**Equus caballus MT-ND5 – NADH-ubiquinone oxidoreductase chain 5**

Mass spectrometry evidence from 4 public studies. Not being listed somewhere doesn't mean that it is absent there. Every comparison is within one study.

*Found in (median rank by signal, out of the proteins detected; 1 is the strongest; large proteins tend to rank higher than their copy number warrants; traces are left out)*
left ventricle  #660 of 3600 (2 studies, 590 to 730)
right ventricle  #910 of 4600 (1 study)
right atrium  #850 of 3900 (2 studies, 760 to 940)
left atrium  #900 of 3100 (3 studies, 460 to 1500)
deep digital flexor tendon  #2700 of 3900 (1 study)